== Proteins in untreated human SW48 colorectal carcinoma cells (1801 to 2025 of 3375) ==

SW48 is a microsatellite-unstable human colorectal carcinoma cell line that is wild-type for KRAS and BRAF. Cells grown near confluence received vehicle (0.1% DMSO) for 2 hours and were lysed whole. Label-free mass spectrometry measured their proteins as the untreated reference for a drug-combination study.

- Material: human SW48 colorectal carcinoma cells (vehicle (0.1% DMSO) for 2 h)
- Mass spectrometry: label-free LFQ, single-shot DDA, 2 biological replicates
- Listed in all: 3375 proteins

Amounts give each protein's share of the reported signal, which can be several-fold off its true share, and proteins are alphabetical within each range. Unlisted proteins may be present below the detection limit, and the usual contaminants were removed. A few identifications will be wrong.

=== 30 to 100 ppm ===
gene	name
AAAS	Aladin
ABCF3	ATP-binding cassette sub-family F member 3
ACSL3	Fatty acid CoA ligase Acsl3
AIF1L	Allograft inflammatory factor 1-like
AIFM2	Ferroptosis suppressor protein 1
ANKRD17	Ankyrin repeat domain-containing protein 17
AP1M1	AP-1 complex subunit mu-1
APPL1	DCC-interacting protein 13-alpha
ARFGAP1	ADP-ribosylation factor GTPase-activating protein 1
ASRGL1	Isoaspartyl peptidase/L-asparaginase
ATP6V0A1	V-type proton ATPase 116 kDa subunit a 1
ATP6V0D1	V-type proton ATPase subunit d 1
BAG3	BAG family molecular chaperone regulator 3
CAMK2D	Calcium/calmodulin-dependent protein kinase type II subunit delta
CASK	Peripheral plasma membrane protein CASK
CASP2	Caspase-2
CAV1/CAV3	Caveolin-1
CAVIN1	Caveolae-associated protein 1
CD109	CD109 antigen
CD81	CD81 antigen
CHAF1B	Chromatin assembly factor 1 subunit B
CHAMP1	Chromosome alignment-maintaining phosphoprotein 1
CKS1B	Cyclin-dependent kinases regulatory subunit 1
CLPX	ATP-dependent clpX-like chaperone, mitochondrial
CMSS1	Protein CMSS1
CMTR1	Cap-specific mRNA (nucleoside-2'-O-)-methyltransferase 1
CPD	Carboxypeptidase D
CRELD2	Protein disulfide isomerase CRELD2
CSTF3	Cleavage stimulation factor subunit 3
CTNNBL1	Beta-catenin-like protein 1
CTSC	Dipeptidyl peptidase 1
CUL4A	Cullin-4A
CWF19L1	CWF19-like protein 1
CXADR	Coxsackievirus and adenovirus receptor
CYP51A1	Lanosterol 14-alpha demethylase
CZIB	CXXC motif containing zinc binding protein
DCAF7	DDB1- and CUL4-associated factor 7
DCTN4	Dynactin subunit 4
DCUN1D1	DCN1-like protein 1
DCUN1D5	DCN1-like protein 5
DDI2	Protein DDI1 homolog 2
DDX50	ATP-dependent RNA helicase DDX50
DGLUCY	D-glutamate cyclase, mitochondrial
DIABLO	Diablo IAP-binding mitochondrial protein
DLG1	Disks large homolog 1
DNASE2	Deoxyribonuclease-2-alpha
DOCK5	Dedicator of cytokinesis protein 5
DYNC1LI2	Cytoplasmic dynein 1 light intermediate chain 2
EIF4A2	Eukaryotic initiation factor 4A-II
EPS8	Epidermal growth factor receptor kinase substrate 8
EPS8L1	Epidermal growth factor receptor kinase substrate 8-like protein 1
EXOSC10	Exosome complex component 10
EXOSC3	Exosome complex component RRP40
EXOSC5	Exosome complex component RRP46
EXOSC6	Exosome complex component MTR3
EXOSC8	Exosome complex component RRP43
EXOSC9	Exosome complex component RRP45
FAHD2A	Oxaloacetate tautomerase FAHD2A, mitochondrial
FAM169A	Soluble lamin-associated protein of 75 kDa
FAM98A	Protein FAM98A
FIP1L1	Pre-mRNA 3'-end-processing factor FIP1
FTH1	Ferritin heavy chain
GALK1	Galactokinase
GATAD2B	Transcriptional repressor p66-beta
GBF1	Golgi-specific brefeldin A-resistance guanine nucleotide exchange factor 1
GET4	Golgi to ER traffic protein 4 homolog
GSK3B	Glycogen synthase kinase-3 beta
HCCS	Holocytochrome c-type synthase
HDAC1	Histone deacetylase 1
HEBP1	Heme-binding protein 1
HIBCH	3-hydroxyisobutyryl-CoA hydrolase, mitochondrial
HM13	Signal peptide peptidase
HMOX2	Heme oxygenase 2
HNRNPLL	Heterogeneous nuclear ribonucleoprotein L-like
HPCAL1	Hippocalcin-like protein 1
HSPA14	Heat shock 70 kDa protein 14
HYPK	Huntingtin-interacting protein K
IBA57	Iron-sulfur cluster assembly factor IBA57, mitochondrial
IMPA1	Inositol monophosphatase 1
ITPK1	Inositol-tetrakisphosphate 1-kinase
KGD4	Alpha-ketoglutarate dehydrogenase component 4
KIAA1217	Sickle tail protein homolog
KIFBP	KIF-binding protein
KLC2	Kinesin light chain 2
KRAS	GTPase KRas
KYAT3	Kynurenine--oxoglutarate transaminase 3
LAMTOR3	Ragulator complex protein LAMTOR3
LARP7	La-related protein 7
LGALS8	Galectin-8
M6PR	Cation-dependent mannose-6-phosphate receptor
MEMO1	Protein MEMO1
MFAP1	Microfibrillar-associated protein 1
MIX23	Protein MIX23
MOB1A	MOB kinase activator 1A
MRPL1	Large ribosomal subunit protein uL1m
MRPL4	Large ribosomal subunit protein uL4m
MRPL45	Large ribosomal subunit protein mL45
MRPL46	Large ribosomal subunit protein mL46
MRPS16	Small ribosomal subunit protein bS16m
MRPS23	Small ribosomal subunit protein mS23
MRPS27	Small ribosomal subunit protein mS27
MT-ATP8	ATP synthase F(0) complex subunit 8
MTX2	Metaxin-2
NCOA5	Nuclear receptor coactivator 5
NDRG3	Protein NDRG3
NDUFA12	NADH dehydrogenase [ubiquinone] 1 alpha subcomplex subunit 12
NEK9	Serine/threonine-protein kinase Nek9
NELFE	Negative elongation factor E
NENF	Neudesin
NFKB1	Nuclear factor NF-kappa-B p105 subunit
NFKB2	Nuclear factor NF-kappa-B p100 subunit
NIP7	60S ribosome subunit biogenesis protein NIP7 homolog
NLN	Neurolysin, mitochondrial
NMD3	60S ribosomal export protein NMD3
NOC4L	Nucleolar complex protein 4 homolog
NPTN	Neuroplastin
NRDC	Nardilysin
NSA2	Ribosome biogenesis protein NSA2 homolog
NUDT15	Nucleotide triphosphate diphosphatase NUDT15
NUDT19	Acyl-coenzyme A diphosphatase NUDT19
NUP188	Nucleoporin NUP188
OGFR	Opioid growth factor receptor
PAF1	RNA polymerase II-associated factor 1 homolog
PATL1	Protein PAT1 homolog 1
PDHX	Pyruvate dehydrogenase protein X component, mitochondrial
PDLIM7	PDZ and LIM domain protein 7
PITPNA	Phosphatidylinositol transfer protein alpha isoform
PLAA	Phospholipase A-2-activating protein
PLAUR	Urokinase plasminogen activator surface receptor
PLOD1	Procollagen-lysine,2-oxoglutarate 5-dioxygenase 1
PLP2	Proteolipid protein 2
POLD1	DNA polymerase delta catalytic subunit
POLDIP3	Polymerase delta-interacting protein 3
POLR2C	DNA-directed RNA polymerase II subunit RPB3
POLR2L	DNA-directed RNA polymerases I, II, and III subunit RPABC5
PPFIBP1	Liprin-beta-1
PPIG	Peptidyl-prolyl cis-trans isomerase G
PPP1R7	Protein phosphatase 1 regulatory subunit 7
PPP3R1	Calcineurin subunit B type 1
PPP4R3A	Serine/threonine-protein phosphatase 4 regulatory subunit 3A
PRP4K	Serine/threonine-protein kinase PRP4 homolog
PRRC2A	Protein PRRC2A
PTGES2	Prostaglandin E synthase 2
PTP4A2	Protein tyrosine phosphatase type IVA 2
PUM3	Pumilio homolog 3
PUS1	Pseudouridylate synthase 1 homolog
PUS7	Pseudouridylate synthase 7 homolog
PWP1	Periodic tryptophan protein 1 homolog
PWP2	Periodic tryptophan protein 2 homolog
PYCR2	Pyrroline-5-carboxylate reductase 2
RALA	Ras-related protein Ral-A
RBM28	RNA-binding protein 28
RCL1	RNA 3'-terminal phosphate cyclase-like protein
REXO2	Oligoribonuclease, mitochondrial
RHOT2	Mitochondrial Rho GTPase 2
RNF126	E3 ubiquitin-protein ligase RNF126
RRP1	Ribosomal RNA processing protein 1 homolog A
SAP30BP	SAP30-binding protein
SCCPDH	Saccharopine dehydrogenase-like oxidoreductase
SCO1	Protein SCO1 homolog, mitochondrial
SCRIB	Protein scribble homolog
SCRN1	Secernin-1
SCYL1	N-terminal kinase-like protein
SEPTIN10	Septin-10
SFXN3	Sideroflexin-3
SH3GLB2	Endophilin-B2
SHPK	Sedoheptulokinase
SLC25A11	Mitochondrial 2-oxoglutarate/malate carrier protein
SLC39A14	Metal cation symporter ZIP14
SLC44A2	Choline transporter-like protein 2
SLTM	SAFB-like transcription modulator
SMARCC2	SWI/SNF complex subunit SMARCC2
SNAP23	Synaptosomal-associated protein 23
SPTLC2	Serine palmitoyltransferase 2
SREK1	Splicing regulatory glutamine/lysine-rich protein 1
SRXN1	Sulfiredoxin-1
STK24	Serine/threonine-protein kinase 24
STXBP2	Syntaxin-binding protein 2
SUPV3L1	ATP-dependent RNA helicase SUPV3L1, mitochondrial
TBC1D15	TBC1 domain family member 15
TECR	Very-long-chain enoyl-CoA reductase
TFCP2	Alpha-globin transcription factor CP2
THOC2	THO complex subunit 2
THOC5	THO complex subunit 5
TIA1	Cytotoxic granule associated RNA binding protein TIA1
TIGAR	Fructose-2,6-bisphosphatase TIGAR
TIMM50	Mitochondrial import inner membrane translocase subunit TIM50
TIPRL	TIP41-like protein
TK1	Thymidine kinase, cytosolic
TMEM43	Transmembrane protein 43
TMT1B	Thiol S-methyltransferase TMT1B
TOR1AIP1	Torsin-1A-interacting protein 1
TRIM33	E3 ubiquitin-protein ligase TRIM33
TRIP13	Pachytene checkpoint protein 2 homolog
TRIR	Telomerase RNA component interacting RNase
TYMS	Thymidylate synthase
UBE2T	Ubiquitin-conjugating enzyme E2 T
UBE3A	Ubiquitin-protein ligase E3A
UBXN7	UBX domain-containing protein 7
UCK2	Uridine-cytidine kinase 2
UROD	Uroporphyrinogen decarboxylase
UTP14A	U3 small nucleolar RNA-associated protein 14 homolog A
VAC14	Protein VAC14 homolog
WRNIP1	ATPase WRNIP1
XPOT	Exportin-T
XRCC1	DNA repair protein XRCC1
YES1	Tyrosine-protein kinase Yes
YY1	Transcriptional repressor protein YY1
ZC3H18	Zinc finger CCCH domain-containing protein 18
ZCCHC8	Zinc finger CCHC domain-containing protein 8
ZW10	Centromere/kinetochore protein zw10 homolog

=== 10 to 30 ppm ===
gene_name	protein
AP1S1	AP-1 complex subunit sigma-1A
ATG3	Ubiquitin-like-conjugating enzyme ATG3
CSNK1A1	Casein kinase I isoform alpha
ENTPD2	Ectonucleoside triphosphate diphosphohydrolase 2
HERC4	Probable E3 ubiquitin-protein ligase HERC4
LAMTOR5	Ragulator complex protein LAMTOR5
MSI2	RNA-binding protein Musashi homolog 2
MTPAP	Poly(A) RNA polymerase, mitochondrial
PROCR	Endothelial protein C receptor
RDH11	Retinol dehydrogenase 11
SAR1B	Small COPII coat GTPase SAR1B
STAM	Signal transducing adapter molecule 1
TP53I3	Quinone oxidoreductase PIG3
VAPB	Vesicle-associated membrane protein-associated protein B/C